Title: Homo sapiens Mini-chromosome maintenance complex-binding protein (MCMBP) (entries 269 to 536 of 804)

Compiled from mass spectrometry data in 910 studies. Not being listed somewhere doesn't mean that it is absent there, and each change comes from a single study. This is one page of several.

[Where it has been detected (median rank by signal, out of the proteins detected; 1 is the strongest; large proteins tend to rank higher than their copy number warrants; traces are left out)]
  NT2 cells; #2000 of 6100 (2 studies, 1400 to 2700)
  THP-1 cells; #1900 of 5500 (14 studies, middle half 1400 to 2500)
  OVCAR-8 cells; #2100 of 6300 (2 studies, 2000 to 2100)
  gastric cancer cell lines; #2300 of 7500 (1 study)
  HPAC cells; #1700 of 4300 (2 studies, 1700 to 1800)
  brain microvascular endothelial cells; #1800 of 4900 (5 studies, 1600 to 2100)
  Huh1 cells; #2000 of 5900 (2 studies, 1700 to 2300)
  ChiPS4 cells; #1600 of 3900 (1 study)
  HT-1080 cells; #1800 of 4600 (4 studies, 1200 to 2200)
  HMEC-1 cells; #1500 of 3300 (1 study)
  TIG-3 cells; #2200 of 6700 (1 study)
  cholangiocytes; #2300 of 7500 (1 study)
  RPE1 cells; #1800 of 4600 (3 studies, 1400 to 2000)
  A549 cells (Homo sapiens with Severe acute respiratory syndrome coronavirus 2); #1700 of 4100 (4 studies, 1600 to 1800)
  LPS141 cells; #2200 of 6600 (1 study)
  C1R cells; #1300 of 2200 (1 study)
  SNU-387 cells; #2100 of 6300 (2 studies, 1400 to 2800)
  SH-SY5Y cells; #2300 of 7500 (13 studies, middle half 2000 to 3100)
  Huh7 cells (Homo sapiens with MERS coronavirus); #2200 of 6900 (1 study)
  KM12SM cells; #2200 of 6700 (1 study)
  hematopoietic stem cells; #1600 of 3500 (1 study)
  stem cell-derived cerebral organoids; #2000 of 5600 (1 study)
  SK-OV-3 cells; #1900 of 4800 (3 studies, 1600 to 1900)
  Huh7 cells (Homo sapiens with Severe acute respiratory syndrome coronavirus 2); #2100 of 5900 (2 studies, 1500 to 2700)
  leukemic stem/progenitor cells; #2400 of 7800 (1 study)
  IMR-90 cells; #2400 of 7500 (1 study)
  mesenchymal stem cells; #2300 of 6900 (2 studies, 2100 to 2400)
  AML blasts; #2100 of 5800 (2 studies)
  BE(2)-C cells; #2000 of 5400 (2 studies, 1300 to 2800)
  pancreatic cancer cells; #2300 of 7000 (2 studies, 1900 to 2700)
  THP-1 cells (Homo sapiens with Semliki Forest virus); #1900 of 4900 (1 study)
  A549 cells; #2200 of 6500 (22 studies, middle half 1700 to 2700)
  Patu-T cells; #1400 of 2800 (1 study)
  EA.hy926 cells; #2500 of 7900 (2 studies, 1900 to 3000)
  prostate cancer cells; #2500 of 8400 (2 studies, 2400 to 2700)
  induced regulatory T cells; #1600 of 3500 (1 study)
  A375R cells; #2100 of 5600 (1 study)
  RPMI-8226 cells; #2200 of 6200 (2 studies, 2000 to 2400)
  GAMG cells; #2300 of 7000 (2 studies, 1700 to 3000)
  peripheral blood leukemia cells; #2100 of 5600 (3 studies, 2100 to 3200)
  lentoid bodies; #2600 of 8700 (1 study)
  NCI-H292 cells; #2200 of 6000 (1 study)
  iPS cells; #1600 of 3400 (5 studies, 1200 to 2300)
  MM.1S cells; #2200 of 5900 (7 studies, 1600 to 3000)
  AsPC-1 cells; #2100 of 5300 (2 studies, 2000 to 2100)
  urothelial tumor cells; #1700 of 3700 (1 study)
  mobilized peripheral blood CD34+ cells; #2600 of 8300 (1 study)
  DLD-1 cells; #1800 of 4200 (8 studies, middle half 1300 to 2400)
  BT40 cells; #1900 of 4600 (1 study)
  SUIT-2 cells; #1400 of 2500 (1 study)
  glioma stem cells; #2400 of 7000 (3 studies, 1500 to 3400)
  KM12C cells; #2300 of 6800 (1 study)
  HFFF2 cells (Homo sapiens with Human betaherpesvirus 5); #2400 of 6800 (1 study)
  neural stem cell spheroids; #1500 of 2600 (1 study)
  NCI-H23 cells; #2100 of 5400 (2 studies, 1300 to 2900)
  H4 cells; #2100 of 5100 (1 study)
  SK-N-BE(2)-C cells; #2000 of 4700 (1 study)
  KM12L4a cells; #2200 of 5600 (1 study)
  PNT1A cells; #2100 of 5300 (1 study)
  DKFZ-BT40 cells; #2200 of 5600 (1 study)
  liver; #2000 of 4900 (6 studies, 630 to 4300)
  glioblastoma cells; #2100 of 5400 (4 studies, 1600 to 3700)
  Huh7 cells; #2500 of 7400 (9 studies, middle half 2000 to 2800)
  KURAMOCHI cells; #2100 of 5100 (1 study)
  peripheral blood AML blasts; #2200 of 5500 (1 study)
  cerebral organoids; #2300 of 6500 (4 studies, 2000 to 2800)
  Mast97 cells; #2700 of 8700 (1 study)
  MAST109 cells; #2700 of 8700 (1 study)
  SK-MEL-239 cells; #2000 of 4700 (1 study)
  HPNE cells; #2100 of 4900 (1 study)
  iPSC-derived neuronal cells; #2600 of 7600 (1 study)
  MelJuSo cells; #2100 of 5000 (2 studies, 1900 to 2300)
  RPTEC/TERT1 cells; #1700 of 3300 (2 studies, 1500 to 1900)
  Flp-In T-REx 293 cells; #2700 of 8300 (1 study)
  BT-549 cells; #2300 of 5900 (4 studies, 2100 to 3700)
  epithelial cells; #1600 of 2900 (1 study)
  Calu-3 cells (Homo sapiens with Severe acute respiratory syndrome coronavirus 2); #2600 of 7400 (3 studies, 2400 to 4200)
  LNCaP-abl cells; #1300 of 1900 (1 study)
  SW48 cells; #1700 of 3400 (1 study)
  2102Ep cells; #1700 of 3200 (1 study)
  dermal fibroblasts; #2400 of 6400 (3 studies, 1200 to 3300)
  HT-29 cells; #2600 of 7500 (5 studies, 1200 to 4300)
  luminal progenitor cells; #2300 of 5800 (1 study)
  HMC3 cells; #2700 of 8100 (2 studies, 2700 to 2800)
  A549 cells (Homo sapiens with Influenza A virus); #2500 of 7100 (4 studies, 2000 to 3200)
  trophoblast stem cells; #2200 of 5200 (2 studies, 1700 to 2700)
  OMM2.5 cells; #1800 of 3400 (1 study)
  HPDE cells; #1500 of 2500 (1 study)
  PeTa cells; #1800 of 3700 (1 study)
  CD8+ CAR-T cells; #2400 of 6400 (1 study)
  low-density neutrophils; #1700 of 3200 (1 study)
  bone marrow stromal stem cells; #1900 of 3700 (1 study)
  memory T cells; #2300 of 5500 (1 study)
  Hs 766T cells; #1600 of 2700 (1 study)
  high-grade glioma; #2100 of 4600 (1 study)
  HCT-15 cells; #2400 of 5900 (2 studies, 2300 to 2400)
  K562 cells; #2400 of 5900 (21 studies, middle half 1800 to 2800)
  iPSC-derived macrophages; #3000 of 9100 (1 study)
  MCF-7 cells; #2400 of 5900 (22 studies, middle half 1800 to 2700)
  medulloblastoma tumor; #2800 of 8300 (1 study)
  iPSC-derived cardiomyocyte differentiation culture; #2100 of 4400 (1 study)
  CHLA-266 cells; #1600 of 2700 (1 study)
  Huh7 cells (Homo sapiens with SARS coronavirus); #2500 of 6500 (1 study)
  HepG2 cells; #2400 of 6200 (19 studies, middle half 2000 to 3300)
  lung; #3100 of 9800 (2 studies, 2800 to 3400)
  Ewing sarcoma cells; #2700 of 7300 (1 study)
  glioblastoma stem cells; #1800 of 3400 (1 study)
  A549 cells (Homo sapiens with Influenza B virus); #2300 of 5300 (1 study)
  osteoblasts; #2600 of 7100 (1 study)
  OKF6/TERT1 cells; #2000 of 4100 (1 study)
  Burkitt lymphoma tumor; #2200 of 4900 (1 study)
  brain endothelial cells; #2900 of 8500 (1 study)
  neutrophils; #2200 of 5000 (1 study)
  T47D cells; #2400 of 5600 (5 studies, 370 to 3400)
  H460 cells; #2600 of 6500 (1 study)
  white matter; #2700 of 6900 (1 study)
  medulloblastoma; #2900 of 7700 (2 studies, 2800 to 2900)
  low-grade serous ovarian carcinoma cell lines; #2400 of 5500 (1 study)
  monocyte-derived mature dendritic cells (Homo sapiens with Human alphaherpesvirus 1); #2100 of 3900 (1 study)
  skull bone marrow; #2200 of 4300 (1 study)
  naive T cells; #2400 of 5400 (1 study)
  PL45 cells; #1600 of 2500 (1 study)
  HSB-2 cells; #1900 of 3300 (1 study)
  peripheral blood leukocytes; #2100 of 4100 (1 study)
  foreskin fibroblasts; #2900 of 7200 (1 study)
  bronchoalveolar lavage fluid; #2300 of 4600 (1 study)
  endothelial cells; #2200 of 4300 (1 study)
  iPSC-derived neural cells; #3100 of 8300 (1 study)
  skin; #2500 of 5300 (2 studies, 1700 to 3300)
  aortic endothelial cells; #3100 of 8600 (1 study)
  MEG-01 cells; #2900 of 7400 (1 study)
  HUVEC; #2700 of 6500 (5 studies, 1800 to 3600)
  melanoma; #2900 of 7400 (2 studies, 2100 to 3800)
  SW1463 cells; #3200 of 8600 (1 study)
  Capan-2 cells; #2100 of 3700 (2 studies, 1600 to 2600)
  HFFF-TERT fibroblasts (Homo sapiens with human cytomegalovirus); #2600 of 5800 (1 study)
  iPSC-derived neurons; #3000 of 7500 (4 studies, 1300 to 5200)
  kidney tubular epithelial cells; #3300 of 9200 (1 study)
  KCNR cells; #3300 of 8700 (1 study)
  peripheral blood mononuclear cells; #2700 of 5900 (5 studies, 480 to 2900)
  BT-474 cells; #2700 of 5800 (4 studies, 920 to 4800)
  mature monocyte-derived dendritic cells; #2200 of 3800 (1 study)
  iPSC-derived astrocytes (Homo sapiens with JC polyomavirus); #3100 of 7600 (1 study)
  ovarian tumor; #3000 of 7300 (3 studies, 990 to 4300)
  fibroblasts; #3000 of 7000 (4 studies, 1600 to 3400)
  HGEK-16 gingival keratinocytes (Homo sapiens with Aggregatibacter aphrophilus with Aggregatibacter actinomycetemcomitans); #2000 of 3300 (1 study)
  DAOY cells; #2700 of 5900 (2 studies, 2000 to 3500)
  lung microvascular endothelial cells; #2400 of 4600 (1 study)
  pluripotent stem cell-derived neurons; #2300 of 4100 (1 study)
  KGN cells; #2100 of 3500 (1 study)
  mature monocyte-derived dendritic cells (Homo sapiens with human herpesvirus 1); #2200 of 3800 (1 study)
  CD34+ bone marrow cells; #2300 of 4100 (1 study)
  Hs 578T cells; #2700 of 5500 (1 study)
  OMM2.3 cells; #2100 of 3300 (1 study)
  A549-ACE2 cells (Homo sapiens with Severe acute respiratory syndrome-related coronavirus); #2700 of 5700 (1 study)
  TT cells; #3200 of 8100 (1 study)
  WaGa cells (Homo sapiens with Merkel cell polyomavirus); #2300 of 4200 (1 study)
  dermal lymphatic endothelial cells; #2500 of 4600 (1 study)
  kidney endothelial cells; #3300 of 8500 (1 study)
  Huh7 xenograft tumor (Homo sapiens with Mus musculus); #2400 of 4400 (1 study)
  monocyte-derived mature dendritic cells; #2300 of 3900 (1 study)
  PC-3 cells; #3000 of 6600 (6 studies, 1600 to 4500)
  dermal microvascular endothelial cells; #3000 of 6700 (2 studies, 2900 to 3100)
  placenta barrier model; #3100 of 7000 (1 study)
  lung endothelial cells; #3400 of 8500 (1 study)
  HFF-1 cells (Homo sapiens with Human betaherpesvirus 5); #2600 of 5100 (1 study)
  HGEK-16 gingival keratinocytes (Homo sapiens with Aggregatibacter actinomycetemcomitans); #2100 of 3300 (1 study)
  H4 neuroglioma cells; #2200 of 3500 (1 study)
  HGEK-16 gingival keratinocytes; #2100 of 3100 (1 study)
  lung adenocarcinoma cells; #3100 of 7100 (2 studies, 2000 to 4300)
  urothelial tumoroids; #2300 of 3800 (1 study)
  RERF-LC-KJ cells; #2100 of 3300 (1 study)
  ARPE-19 cells; #3000 of 6600 (2 studies, 2900 to 3200)
  monocyte-derived mature dendritic cells (Homo sapiens with Human alphaherpesvirus 2); #2300 of 3900 (1 study)
  iPSC-derived endothelial cells; #3100 of 6700 (1 study)
  MUTZ-3 cells; #2400 of 4200 (1 study)
  CD4+ T cells; #3300 of 7700 (2 studies, 1900 to 4800)
  SK-HEP-1 cells; #2300 of 3600 (1 study)
  OVCAR-3 cells; #3500 of 8700 (2 studies, 2700 to 4400)
  lung tumor; #2900 of 5900 (2 studies, 2500 to 3300)
  VCaP cells; #3000 of 6300 (2 studies, 2300 to 3800)
  organotypic epidermis; #3100 of 6700 (1 study)
  HGEK-16 gingival keratinocytes (Homo sapiens with Aggregatibacter aphrophilus); #2200 of 3300 (1 study)
  synovial fibroblasts; #3000 of 6000 (1 study)
  patient-derived glioblastoma cells; #2400 of 4100 (1 study)
  skin fibroblasts; #2500 of 4100 (3 studies, 2400 to 3100)
  SW480 and SW620 cells; #2300 of 3700 (1 study)
  breast tumor; #3200 of 6700 (1 study)
  cultured adipocytes; #3000 of 6000 (1 study)
  induced neurons; #3200 of 6700 (4 studies, 2100 to 4800)
  KM12 cells; #2900 of 5500 (2 studies, 2300 to 3400)
  iPSC-derived retinal pigment epithelium; #3400 of 7600 (1 study)
  colon; #2900 of 5800 (2 studies, 2900 to 3000)
  head and neck squamous cell carcinoma tumor; #3700 of 9200 (1 study)
  WM239A cells; #3300 of 7200 (1 study)
  NLF cells; #2300 of 3600 (1 study)
  pelvis; #2900 of 5400 (1 study)
  ERα-CALUX cells; #2700 of 4700 (1 study)
  bone marrow mesenchymal progenitor cells; #2300 of 3500 (1 study)
  451Lu cells; #2500 of 4000 (1 study)
  mesangial cells; #3300 of 6800 (1 study)
  iPSC-derived astrocytes; #3300 of 6900 (2 studies, 2300 to 4300)
  AML cells; #3100 of 6000 (3 studies, 790 to 3200)
  fibroblasts (Homo sapiens with Murine respirovirus); #3400 of 7300 (1 study)
  kidney organoids; #2600 of 4200 (1 study)
  blood neutrophils; #2700 of 4500 (3 studies, 2700 to 3000)
  dental pulp stem cells; #2700 of 4400 (1 study)
  Calu-3 cells; #3500 of 7400 (2 studies, 2700 to 4300)
  keratinocytes; #2600 of 4100 (4 studies, 1300 to 3300)
  HepAD38 cells; #2700 of 4400 (1 study)
  EBC-1 cells; #3400 of 7100 (1 study)
  RH36 cells; #2700 of 4300 (1 study)
  AMO-1 cells; #2600 of 3900 (2 studies, 1500 to 3700)
  imBMEP-A cells; #2400 of 3500 (1 study)
  double-positive cells; #3100 of 5800 (1 study)
  esophagus; #3200 of 5900 (2 studies, 3000 to 3400)
  acute myeloid leukemia cells; #2700 of 4300 (1 study)
  bronchial epithelial cells; #3100 of 5500 (1 study)
  hippocampus; #3100 of 5300 (1 study)
  granulosa cells; #3200 of 5700 (1 study)
  liver endothelial cells; #3900 of 8400 (1 study)
  H441 cells; #3700 of 7700 (2 studies, 3500 to 4000)
  monocyte-derived macrophages; #3200 of 5800 (3 studies, 2500 to 3800)
  skin organoid epidermis; #3600 of 7100 (1 study)
  pancreatic neuroendocrine neoplasm; #3600 of 7000 (1 study)
  HPAF-II cells; #3000 of 4900 (1 study)
  bronchial epithelial cells (Homo sapiens with Severe acute respiratory syndrome coronavirus 2); #3100 of 5400 (1 study)
  HFF-1 cells; #3600 of 7200 (2 studies, 2800 to 4500)
  BT-20 cells; #3900 of 8100 (1 study)
  cortical organoids; #3000 of 4900 (3 studies, 2300 to 3300)
  THP-1 macrophages; #3200 of 5500 (6 studies, 1800 to 3800)
  neurons; #3300 of 5800 (1 study)
  bone marrow mesenchymal stromal cells; #3300 of 5800 (1 study)
  endothelial colony forming cells; #3900 of 8300 (1 study)
  bronchial epithelial cells (Homo sapiens with Severe acute respiratory syndrome-related coronavirus); #3200 of 5400 (1 study)
  colon organoids; #3800 of 7500 (1 study)
  jejunal enteroids; #3600 of 6700 (1 study)
  differentiated neural progenitor cells; #3300 of 5900 (1 study)
  OV231 cells; #3700 of 7200 (1 study)
  breast; #3300 of 5900 (1 study)
  microglia; #3700 of 7200 (1 study)
  pancreatic tumor; #4000 of 8200 (2 studies, 3900 to 4100)
  SK-N-SH cells (Homo sapiens with Severe acute respiratory syndrome coronavirus 2); #3000 of 4600 (1 study)
  skin tumor; #3600 of 6500 (1 study)
  umbilical vein endothelial cells; #3400 of 5900 (3 studies, 3400 to 3500)
  cardiac endothelial cells; #4100 of 8400 (1 study)
  iPSC-derived microglia; #3700 of 6700 (2 studies, 3600 to 3700)
  VL-17A cells; #3500 of 6100 (1 study)
  cardiac organoids; #3700 of 6600 (1 study)
  tumor; #3600 of 6200 (1 study)
  HFFF2 cells; #3700 of 6700 (1 study)
  bone marrow plasma cells; #3600 of 5900 (1 study)
  kidney cortex; #3700 of 6200 (1 study)
  iPSC-derived midbrain progenitor cells; #3800 of 6700 (1 study)
  prostate cancer organoids; #4000 of 7100 (1 study)
  coronary artery endothelial cells; #3300 of 4800 (1 study)
  blood outgrowth endothelial cells; #4400 of 8300 (1 study)
  gingival fibroblasts (Homo sapiens with Human alphaherpesvirus 1); #3500 of 5200 (1 study)
  tonsil; #3400 of 5000 (1 study)
  retinal pigment epithelium; #4100 of 7100 (1 study)
  articular chondrocytes; #4100 of 7200 (1 study)
  blastocyst; #3800 of 5800 (1 study)
  colorectal tumor; #4500 of 8000 (2 studies, 4300 to 4700)
  astrocytes (Homo sapiens with Human immunodeficiency virus 1 with Severe acute respiratory syndrome coronavirus 2); #3900 of 5600 (1 study)
  astrocytes (Homo sapiens with Severe acute respiratory syndrome coronavirus 2); #3900 of 5600 (1 study)
  colorectal cancer organoids; #4100 of 6300 (2 studies, 4000 to 4300)
  vertebra; #4000 of 5700 (1 study)
  liver metastasis; #4400 of 7000 (1 study)